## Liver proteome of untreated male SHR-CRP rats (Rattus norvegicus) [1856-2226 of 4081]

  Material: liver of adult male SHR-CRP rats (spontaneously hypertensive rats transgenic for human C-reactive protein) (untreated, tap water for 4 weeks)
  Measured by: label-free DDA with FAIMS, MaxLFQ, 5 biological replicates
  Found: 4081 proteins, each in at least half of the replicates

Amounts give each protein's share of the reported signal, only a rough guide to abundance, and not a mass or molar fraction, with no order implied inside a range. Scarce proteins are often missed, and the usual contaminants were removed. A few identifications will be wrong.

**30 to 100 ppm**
A0A0G2JWD6; A0A0G2K014; A0A0G2K1E1; A0A0G2K1Z9; A0A0G2K5C9; A0A0G2K6N8; Abca6 (ATP binding cassette subfamily A member 6) [M0R890]; Abcf1 (ATP-binding cassette sub-family F member 1) [Q6MG08]; Acacb (acetyl-CoA carboxylase) [E9PSQ0]; Acsf3 (Acyl-CoA synthetase family member 3) [D3ZUX7]; Actl6a (Actin-like protein 6A) [Q4KM87]; Adrm1 (Proteasomal ubiquitin receptor ADRM1) [Q9JMB5]; Afdn (Afadin) [O35889]; Afm (Afamin) [P36953]; Ago1 (Protein argonaute) [D4AC38]; Ahnak (AHNAK nucleoprotein) [A0A0G2JUA5]; Ap2a1 (AP-2 complex subunit alpha) [D3ZUY8]; Apoc1 (Apolipoprotein C-I) [P19939]; Araf (Serine/threonine-protein kinase A-Raf) [P14056]; Arl6ip5 (PRA1 family protein 3) [Q9ES40]; Asah1 (Acid ceramidase) [Q6P7S1]; Atad1 (Outer mitochondrial transmembrane helix translocase) [Q505J9]; Atp6v1d (V-type proton ATPase subunit D) [Q6P503]; Aup1 (Lipid droplet-regulating VLDL assembly factor AUP1) [A1L134].
Bag3 [Q5U2U8]; Bco2 (Carotenoid-cleaving dioxygenase, mitochondrial) [A3KN98]; Bzw2 (eIF5-mimic protein 1) [Q9WTT7]; Cad (Multifunctional protein CAD) [D4A8A0]; Capns1 (Calpain small subunit 1) [Q64537]; Ccar1 (Cell division cycle and apoptosis regulator protein 1) [D4A2P1]; Ccdc51 (Mitochondrial potassium channel) [Q5PPN7]; Cd81 (CD81 antigen) [Q62745]; Cdc37 (Hsp90 co-chaperone Cdc37) [Q63692]; Cds2 (Phosphatidate cytidylyltransferase 2) [Q91XU8]; Chmp4bl1 (Chromatin modifying protein 4B-like 1) [D4A9Z8]; Ckap4 (Cytoskeleton-associated protein 4) [D3ZH41]; Clec4f (C-type lectin domain family 4 member F) [P10716]; Coa3 (Cytochrome c oxidase assembly factor 3) [D3Z9I1]; Coq10b (Coenzyme Q-binding protein COQ10 homolog B, mitochondrial) [Q5I0I9]; Crk (Adapter molecule crk) [Q63768]; Csk (Tyrosine-protein kinase CSK) [P32577]; Cuta (Protein CutA) [Q6MGD0]; Cyfip1 (Cytoplasmic FMR1-interacting protein) [D4A8H8]; Dazap1 (DAZ-associated protein 1) [Q4KLZ3]; Ddx17 [A0A096MIX2]; Dek (Protein DEK) [Q6AXS3]; Dhodh (Dihydroorotate dehydrogenase (quinone), mitochondrial) [Q63707]; Dlg1 (Disks large homolog 1) [Q62696].
Dtx3l (E3 ubiquitin-protein ligase) [D3Z8X6]; Dync1li1 (Cytoplasmic dynein 1 light intermediate chain 1) [Q9QXU8]; Eea1 (Early endosome antigen 1) [A0A0G2K051]; Eloc (Elongin-C) [P83941]; Emc7 (Endoplasmic reticulum membrane protein complex subunit 7) [D3ZQL1]; Emilin1 (Elastin microfibril interfacer 1) [D3Z9E1]; Eps15l1 (Epidermal growth factor receptor substrate 15-like 1) [D3ZJR1]; Fcgr2 (Low affinity immunoglobulin gamma Fc region receptor II) [Q63203]; Fcgrt (IgG receptor FcRn large subunit p51) [P13599]; Fis1 (Mitochondrial fission 1 protein) [P84817]; Flot1 (Flotillin-1) [Q9Z1E1]; Fsip2 (Fibrous sheath-interacting protein 2) [A0A096MJX4]; Fxn (Frataxin, mitochondrial) [D3ZYW7]; Gak (Cyclin-G-associated kinase) [P97874]; Galk2 (N-acetylgalactosamine kinase) [Q5XIG6]; Gcc2 (GRIP and coiled-coil domain-containing protein 2) [D3ZZL9]; Glg1 (Golgi apparatus protein 1) [Q62638]; Gnas (Guanine nucleotide-binding protein G(s) subunit alpha isoforms XLas) [Q63803]; Hnrnpul2 (Heterogeneous nuclear ribonucleoprotein U-like 2) [D4ABT8]; Hs1bp3 (HCLS1-binding protein 3) [D4A6D9]; Inhca (Inhibitor of carbonic anhydrase) [A0A0G2K896]; Iscu (Iron-sulfur cluster assembly enzyme ISCU) [B2RZ79]; Isoc2 (Isochorismatase domain-containing protein 2) [Q5U3Z3]; Isyna1 (Inositol-3-phosphate synthase 1) [Q6AYK3].
Itga1 (Integrin alpha-1) [P18614]; Itga5 (Integrin subunit alpha 5) [A0A0G2K1E2]; Itgb3 (Integrin beta-3) [Q8R2H2]; Kif13b (Kinesin family member 13B) [A0A0G2K8Z9]; Kng1 (Kininogen-1) [P08934]; Kpna1 (Importin subunit alpha-5) [P83953]; Lancl2 (LanC-like protein 2) [Q68FQ9]; Lclat1 (Lysocardiolipin acyltransferase 1) [D3ZFF4]; Letmd1 (LETM1 domain containing 1) [B0K026]; Lgals2 (Galectin-2) [Q9Z144]; Lima1 (LIM domain and actin-binding protein 1) [F1LR10]; Lin7a (Protein lin-7 homolog A) [Q9Z250]; Llgl2 (LLGL scribble cell polarity complex component 2) [A0A0G2JU05]; Lman1l (Protein ERGIC-53-like) [Q5FB95]; Lrrc40 (Leucine rich repeat containing 40) [G3V7I7]; Lsm4 [D4A2C6]; Lyn (Tyrosine-protein kinase Lyn) [Q07014]; Lyve1 [D3ZD19]; Mal2 (MAL2A) [Q7TPB7]; Man2b2 (Alpha-mannosidase) [A0A0G2K8F6]; Map1lc3b/Map1lc3a (Microtubule-associated protein 1 light chain 3 beta) [Q62625]; Map2k4 (Dual specificity mitogen-activated protein kinase kinase 4) [F1LP57]; Map4 (Microtubule-associated protein 4) [Q5M7W5]; Metap1 (Methionine aminopeptidase 1) [D3ZE72].
Mmab (Metabolism of cobalamin associated B) [M0R959]; Mrpl43 (Large ribosomal subunit protein mL43) [D3ZXF8]; Mt-co1 (Cytochrome c oxidase subunit 1) [P05503]; Mtfp1 [Q5XIG9]; Mybbp1a (Myb-binding protein 1A) [O35821]; Mycbp [D4A7F2]; Mylk (Myosin light chain kinase, smooth muscle) [D3ZFU9]; Myo1d (Unconventional myosin-Id) [Q63357]; Naa11 (N-alpha-acetyltransferase 11) [Q4V8K3]; Ndufa11 (NADH dehydrogenase [ubiquinone] 1 alpha subcomplex subunit 11) [Q80W89]; Ndufv3 (NADH dehydrogenase [ubiquinone] flavoprotein 3, mitochondrial) [Q6PCU8]; Nhlrc2 (NHL repeat-containing protein 2) [D3ZLM5]; Ninj1 (Ninjurin-1) [P70617]; Nlrx1 (NLR family member X1) [Q5FVQ8]; Npc1 (NPC intracellular cholesterol transporter 1) [G3V7K5]; Npc2 (NPC intracellular cholesterol transporter 2) [F7FJQ3]; Nudt19 (Acyl-coenzyme A diphosphatase NUDT19) [Q6AYD9]; Numa1 (Nuclear mitotic apparatus protein 1) [F7FF45]; Numb (Protein numb homolog) [Q2LC84]; Oas1a (2'-5'-oligoadenylate synthase 1A) [Q05961]; Oxr1 (Oxidation resistance protein 1) [Q4V8B0]; Pals2 (Protein associated with LIN7 2, MAGUK p55 family member) [A0A0G2K4N7]; Pcmt1 (Protein-L-isoaspartate(D-aspartate) O-methyltransferase) [P22062]; Pex6 (Peroxisomal ATPase PEX6) [P54777].
Pfdn1 (Prefoldin subunit 1) [D3ZX38]; Pgm2 (Phosphoglucomutase 2) [F7FLB2]; Pin4 (Peptidyl-prolyl cis-trans isomerase) [M0RCP9]; Pitrm1 (Presequence protease, mitochondrial) [A0A0G2K6D5]; Plgrkt (Plasminogen receptor (KT)) [D4ACN8]; Plin2 (Perilipin) [F6QBA3]; Plxnb2 (Plexin B2) [D3ZQ57]; Pnpt1 (Polyribonucleotide nucleotidyltransferase 1, mitochondrial) [G3V6G7]; Ppp2r2a (Serine/threonine-protein phosphatase 2A 55 kDa regulatory subunit B alpha isoform) [P36876]; Prkca (Protein kinase C alpha type) [P05696]; Prpsap1 (Phosphoribosyl pyrophosphate synthase-associated protein 1) [Q63468]; Psph (Phosphoserine phosphatase) [Q5M819]; Pter (N-acetyltaurine hydrolase) [Q63530]; Ptgs1 (Prostaglandin G/H synthase 1) [Q63921]; Raly (RALY heterogeneous nuclear ribonucleoprotein) [E9PTI6]; Rangap1 (RAN GTPase activating protein 1) [F1MAA5]; Rmnd1 (Required for meiotic nuclear division 1 homolog) [E9PU34]; Scarb2 (Lysosome membrane protein 2) [P27615]; Septin9 (Septin-9) [Q9QZR6]; Serpinb6 [Q6P9U0]; Serpinb9 [Q6AYF8]; Serpind1 (Heparin cofactor 2) [Q64268]; Siae (Sialate O-acetylesterase) [P82450]; Sirt2 (NAD-dependent protein deacetylase sirtuin-2) [Q5RJQ4].
Slc22a7 (Solute carrier family 22 member 7) [Q5RLM2]; Slc25a42 (Mitochondrial coenzyme A transporter SLC25A42) [P0C546]; Snrpa (U1 small nuclear ribonucleoprotein A) [Q5U214]; Snx27 (Sorting nexin-27) [Q8K4V4]; Spta1 (Spectrin alpha chain, erythrocytic 1) [D4A678]; Sqor (Sulfide:quinone oxidoreductase, mitochondrial) [B0BMT9]; Srsf2 (Serine/arginine-rich splicing factor 2) [Q6PDU1]; Ssb (Lupus La protein homolog) [P38656]; Strap (Serine-threonine kinase receptor-associated protein) [Q5XIG8]; Swap70 (Switching B-cell complex subunit SWAP70) [D3ZRE7]; Tagln (Transgelin) [P31232]; Tango2 (Transport and golgi organization 2 homolog) [A0A0G2JXP4]; Tcirg1 (V-type proton ATPase subunit a) [G3V887]; Tfr2 (Transferrin receptor protein 2) [B2GUY2]; Them7 (Thioesterase superfamily member 7) [D4AEL0]; Tjp1 (Tight junction protein ZO-1) [A0A0G2K2P5]; Tjp2 (Tight junction protein 2) [Q3ZB99]; Tln2 (Talin 2) [D3ZA84]; Tm9sf4 (Transmembrane 9 superfamily member 4) [Q4KLL4]; Tmed4 (Transmembrane p24 trafficking protein 4) [G3V6N2]; Tmem160 [D3ZZU4]; Tmx1 (Thioredoxin-related transmembrane protein 1) [Q52KJ9]; Tpk1 (Thiamine pyrophosphokinase) [B5DEJ6]; Trappc3 (Trafficking protein particle complex subunit 3) [Q5U1Z2].
Trim28 (Transcription intermediary factor 1-beta) [O08629]; Trip11 (Thyroid hormone receptor interactor 11) [D4ABD7]; Ttc38 (Tetratricopeptide repeat protein 38) [D4ACL2]; U2surp (U2 snRNP-associated SURP domain containing) [D3ZAI0]; Ubxn1 (UBX domain-containing protein 1) [Q499N6]; Vac14 (Protein VAC14 homolog) [Q80W92]; Vamp8 (Vesicle-associated membrane protein 8) [Q9WUF4]; Vkorc1 (Vitamin K epoxide reductase complex subunit 1) [Q6TEK4]; Xpo7 (Exportin 7) [F1LQM9].

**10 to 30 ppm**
A0A0G2JTN4; A0A0G2JZQ1; A0A0G2K5Q8; A0A1W2Q655; Abhd6 (Monoacylglycerol lipase ABHD6) [Q5XI64]; Abracl [D3ZSL2]; Abraxas2 (Abraxas 2, BRISC complex subunit) [D4A415]; Acbd5 (Acyl-CoA-binding domain-containing protein 5) [A0FKI7]; Actr10 (Actin-related protein 10) [Q5M9F7]; Akr1c1 (Aldo-keto reductase family 1, member C1) [Q3MHS3]; Ankfy1 (Rabankyrin-5) [D4A1J6]; Ap3m1 (AP-3 complex subunit mu-1) [P53676]; Arfip1 (Arfaptin-1) [Q9JHU5]; Arhgdib [Q5M860].
Arl1 (ADP-ribosylation factor-like protein 1) [P61212]; Arl3 (ADP-ribosylation factor-like protein 3) [P37996]; Armc1 (Armadillo repeat-containing protein 1) [B0BN83]; Aspscr1 (ASPSCR1 tether for SLC2A4, UBX domain containing) [F1LR71]; Atg3 (Ubiquitin-like-conjugating enzyme ATG3) [Q6AZ50]; Azgp1 (Zinc-alpha-2-glycoprotein) [Q63678]; Bag6 (Large proline-rich protein BAG6) [Q6MG49]; C9h2orf72 (Similar to human chromosome 2 open reading frame 72) [D4A6R4]; Cab39 (Calcium binding protein 39) [A0A0G2JZH0]; Cars2 (Probable cysteine--tRNA ligase, mitochondrial) [B2GV57]; Casp6 (Caspase-6) [O35397]; Cavin2 (Caveolae-associated protein 2) [Q66H98]; Cbx1 (Chromobox 1) [D4A3T3]; Ccs (Copper chaperone for superoxide dismutase) [Q9JK72].
Ccz1 (CCZ1 homolog, vacuolar protein trafficking and biogenesis associated) [A0A140UHX9]; Cd163 (Scavenger receptor cysteine-rich type 1 protein M130) [D3Z9U2]; Cd1d (Antigen-presenting glycoprotein CD1d) [Q63493]; Cd68 (Macrosialin) [Q4FZY1]; Cenpv (Centromere protein V) [D4A9A3]; Cfi (Complement factor I) [Q9WUW3]; Ciapin1 (Anamorsin) [Q5XID1]; Clptm1 [B2RYF6]; Cnbp (CCHC-type zinc finger nucleic acid binding protein) [P62634]; Col6a6 (Collagen type VI alpha 6 chain) [D3ZL10]; Commd3 (COMM domain-containing protein 3) [Q6P9U3]; Comtd1 (Catechol-O-methyltransferase domain containing 1) [D3ZM21]; Crat (Carnitine O-acetyltransferase) [Q704S8]; Creld2 (Protein disulfide isomerase Creld2) [Q4G063].
Ctbs (Di-N-acetylchitobiase) [Q01460]; Cttn (Src substrate cortactin) [Q66HL2]; Cyp4a10 (Cytochrome P450 4A10) [P08516]; Dcaf11 (DDB1- and CUL4-associated factor 11) [Q5M9G8]; Dcaf8 (DDB1- and CUL4-associated factor 8) [Q5U2M6]; Dcps (m7GpppX diphosphatase) [Q8K4F7]; Dctn1 (Dynactin subunit 1) [P28023]; Denr (Density-regulated protein) [D3ZU54]; Des (Desmin) [P48675]; Dhrs3 [Q3B7V0]; Dnajc8 (DnaJ homolog subfamily C member 8) [Q642C0]; Dsg2 (Desmoglein 2) [F1LYX9]; Dynlrb1 (Dynein light chain roadblock-type 1) [P62628]; Eef1e1 [B2RYN3].
Eftud2 (116 kDa U5 small nuclear ribonucleoprotein component) [F1LM66]; Ei24 (Etoposide-induced protein 2.4 homolog) [Q4KM77]; Eif2ak2 (Interferon-induced, double-stranded RNA-activated protein kinase) [Q63184]; Eml2 (Echinoderm microtubule-associated protein-like 2) [Q6P6T4]; Engase (mannosyl-glycoprotein endo-beta-N-acetylglucosaminidase) [D4AE03]; Epb41 (Protein 4.1) [A0A0G2K161]; Erlin1 (Erlin-1) [B1WBY7]; Esyt1 (Extended synaptotagmin-1) [Q9Z1X1]; Faf2 (FAS-associated factor 2) [Q5BK32]; Fdx1 (Adrenodoxin, mitochondrial) [P24483]; Fermt3 (FERM domain containing kindlin 3) [B2GVB9]; Gabarapl2 (Gamma-aminobutyric acid receptor-associated protein-like 2) [P60522]; Gale (UDP-glucose 4-epimerase) [P18645]; Galnt2 (Polypeptide N-acetylgalactosaminyltransferase) [A0A0G2JU25].
Gatd1 (Glutamine amidotransferase-like class 1 domain-containing protein 1) [D3ZVI9]; Gla (Alpha-galactosidase) [D3ZJF9]; Golgb1 (Golgin B1) [A0A0G2JWG6]; Golm1 (Golgi membrane protein 1) [D4AEL2]; Gpam (Glycerol-3-phosphate acyltransferase 1, mitochondrial) [P97564]; Guk1 (Guanylate kinase) [E9PTV0]; Gyg1 (Glycogenin-1) [O08730]; Ipo7 (Importin 7) [D4AE96]; Itga2b (Integrin subunit alpha 2b) [D3ZAC0]; Kif27 (Kinesin-like protein KIF27) [Q7M6Z5]; Kif5b (Kinesin-1 heavy chain) [Q2PQA9]; L3hypdh [D3ZV91]; Lamtor1 (Ragulator complex protein LAMTOR1) [Q6P791]; Larp1 (La ribonucleoprotein 1, translational regulator) [F1M062].
Lipa (Lysosomal acid lipase/cholesteryl ester hydrolase) [Q64194]; Lpcat3 (Lysophospholipid acyltransferase 5) [Q5FVN0]; Lpin3 (phosphatidate phosphatase) [Q5EBA5]; Lrba (Lipopolysaccharide-responsive and beige-like anchor protein) [A0A0G2JYI0]; Luc7l2 (RNA-binding protein Luc7-like) [B2RYP6]; M0R9U2; Man1a1 (alpha-1,2-Mannosidase) [A0A0G2JW29]; Man2b1 (Alpha-mannosidase) [Q6P762]; Man2c1 (Alpha-mannosidase 2C1) [P21139]; Mapk1 (Mitogen-activated protein kinase 1) [P63086]; Mapk14 (Mitogen-activated protein kinase 14) [P70618]; Mat2b (Methionine adenosyltransferase 2 subunit beta) [Q5U2R0]; Mcat (Malonyl-CoA-acyl carrier protein transacylase) [D3ZPF2]; Mettl26 (Methyltransferase-like 26) [Q497C3].
Mettl9 (Methyltransferase 9, His-X-His N1(pi)-histidine) [D3ZZ04]; Mfn2 (Mitofusin-2) [Q8R500]; Mrps22 (Mitochondrial ribosomal protein S22) [Q0D2L2]; Msi2 (Musashi RNA-binding protein 2) [F1LWE6]; Mtpap (Mitochondrial poly(A) polymerase) [D3ZPN5]; Mx2 (Interferon-induced GTP-binding protein Mx2) [P18589]; Myo18a (Unconventional myosin-XVIIIa) [D3ZFD0]; Mypn (Myopalladin) [A0A0G2K046]; Naa50 (N-alpha-acetyltransferase 50) [B5DFB7]; Nagk (N-acetyl-D-glucosamine kinase) [P81799]; Nags (N-acetylglutamate synthase) [D4A904]; Napg (Gamma-soluble NSF attachment protein) [A0A0G2K350]; Nedd4 (E3 ubiquitin-protein ligase NEDD4) [Q62940]; Nfkb2 [Q5U2Z4].
Nomo1 (Nodal modulator 1) [D3ZSA9]; Nsun2 (tRNA (cytosine(34)-C(5))-methyltransferase) [D4A3S8]; Nudt5 (ADP-sugar pyrophosphatase) [Q6AY63]; Nudt8 [D3ZEH6]; Nup54 (Nuclear pore complex protein Nup54) [P70582]; Os9 (Protein OS-9) [Q5RKH6]; Oxnad1 (Oxidoreductase NAD-binding domain-containing protein 1) [D4A0Y4]; Parl (Presenilin-associated rhomboid-like protein, mitochondrial) [Q3B8P0]; Pctp (Phosphatidylcholine transfer protein) [P53809]; Pcyt1a (Choline-phosphate cytidylyltransferase A) [P19836]; Pdk1 ([Pyruvate dehydrogenase (acetyl-transferring)] kinase isozyme 1, mitochondrial) [Q63065]; Pign (GPI ethanolamine phosphate transferase 1) [E9PTA5]; Pin1 (Peptidyl-prolyl cis-trans isomerase) [B0BNL2]; Pir (Pirin) [Q5M827].
Pkml1 (Pyruvate kinase) [M0RD14]; Pkp2 (Plakophilin-2) [F1M7L9]; Pls1 (Plastin 1) [A0A0G2QC04]; Ppat (Amidophosphoribosyltransferase) [P35433]; Ppm1f (Protein phosphatase 1F) [Q9WVR7]; Ppox (Amine oxidase) [D3ZVN7]; Ppp1cc (Serine/threonine-protein phosphatase PP1-gamma catalytic subunit) [P63088]; Ppp1r7 (Protein phosphatase 1 regulatory subunit 7) [Q5HZV9]; Prkra (Interferon-inducible double-stranded RNA-dependent protein kinase activator A) [Q4V8C7]; Proc (Vitamin K-dependent protein C) [P31394]; Pstpip2 (Proline-serine-threonine phosphatase-interacting protein 2) [D3ZA66]; Pts (6-pyruvoyl tetrahydrobiopterin synthase) [P27213]; Qng1 (Queuosine 5'-phosphate N-glycosylase/hydrolase) [F7FM32]; Rab5a (Ras-related protein Rab-5A) [M0RC99].
Ralb (Ras-related protein Ral-B) [P36860]; Rap1a (Ras-related protein Rap-1A) [P62836]; Rbbp4 (RB binding protein 4, chromatin remodeling factor like 1) [D4A250]; Rbm14 (RNA-binding protein 14) [M0R9Q1]; RGD1307595 (Enhancer of rudimentary homolog) [A0A0G2KAN5]; Rmdn1 (Regulator of microtubule dynamics protein 1) [Q4G069]; Rnf114 (E3 ubiquitin-protein ligase RNF114) [Q6J2U6]; Rnps1 (RNA-binding protein with serine-rich domain 1) [Q6AYK1]; Rpl22l2 (Ribosomal protein L22-like 2) [D3ZSF9]; Rpl36a (Large ribosomal subunit protein eL42) [P83883]; Rprd1b (Regulation of nuclear pre-mRNA domain-containing protein) [B5DEK0]; Ruvbl1 (RuvB-like 1) [P60123]; Ruvbl2 (RuvB-like helicase) [G3V8T5]; Sec23b (Protein transport protein SEC23) [D3ZCT7].
Sf3a1 (Splicing factor 3A subunit 1) [D3ZQM0]; Sf3b1 (Splicing factor 3B subunit 1) [G3V7T6]; Sh3bgrl2 (SH3 domain-binding glutamic acid-rich-like protein) [A0A0G2K8I0]; Slc25a21 (Mitochondrial 2-oxodicarboxylate carrier) [Q99JD3]; Slc28a2 (Sodium/nucleoside cotransporter 2) [Q62773]; Slco1b2 (Solute carrier organic anion transporter family member 1B2) [Q9QZX8]; Smu1 (WD40 repeat-containing protein SMU1) [Q99M63]; Snrnp200 (U5 small nuclear ribonucleoprotein 200 kDa helicase) [F1LNJ2]; Snrpf (Small nuclear ribonucleoprotein F) [D4AAT4]; Sri (LOC683667 protein) [B0BNJ1]; Stx12 (Syntaxin-12) [G3V7P1]; Taok3 (Serine/threonine-protein kinase TAO3) [Q53UA7]; Tars2 (Threonine--tRNA ligase, mitochondrial) [Q68FW7]; Tbc1d15 (TBC1 domain family, member 15) [F7EZ89].
Tep1 (Telomerase protein component 1) [O08653]; Thrap3 (Thyroid hormone receptor-associated protein 3) [Q5M7V8]; Tmem214 (Transmembrane protein 214) [A1L1L2]; Tmem97 (Sigma intracellular receptor 2) [Q5U3Y7]; Tns1 (Tensin 1) [F1LN42]; Tomm22 (Mitochondrial import receptor subunit TOM22 homolog) [Q75Q41]; Tpd52 (Tumor protein D52) [A0A0G2K865]; Trabd (TraB domain containing) [D3ZML4]; Trmt112 (Multifunctional methyltransferase subunit TRM112-like protein) [B2RYS9]; Trnt1 (CCA tRNA nucleotidyltransferase 1, mitochondrial) [Q4VBH2]; Tsfm (Elongation factor Ts, mitochondrial) [Q9QYU2]; Tsnax (Translin-associated protein X) [Q9JHB5]; Ttll12 (Tubulin tyrosine ligase like 12) [D4A1Q9]; U2af1 (U2 small nuclear RNA auxiliary factor 1) [Q3KR55].
Uba3 (NEDD8-activating enzyme E1 catalytic subunit) [Q99MI7]; Uba6 (Ubiquitin-like modifier-activating enzyme 6) [D4A8H3]; Ubqln1 (Ubiquilin-1) [Q9JJP9]; Ubr4 (E3 ubiquitin-protein ligase UBR4) [Q2TL32]; Ubxn4 (UBX domain-containing protein 4) [Q5HZY0]; Ufd1 (Ubiquitin recognition factor in ER-associated degradation protein 1) [Q9ES53]; Upp1 (Uridine phosphorylase) [Q499V1]; Usp15 (Ubiquitin carboxyl-terminal hydrolase 15) [Q9R085]; Usp9x (ubiquitinyl hydrolase 1) [A0A0G2K2C7]; Vav2 (Vav guanine nucleotide exchange factor 2) [D3ZYG0]; Vkorc1l1 (Vitamin K epoxide reductase complex subunit 1-like protein 1) [Q6TEK3]; Yars2 (Tyrosine--tRNA ligase, mitochondrial) [Q5I0L3].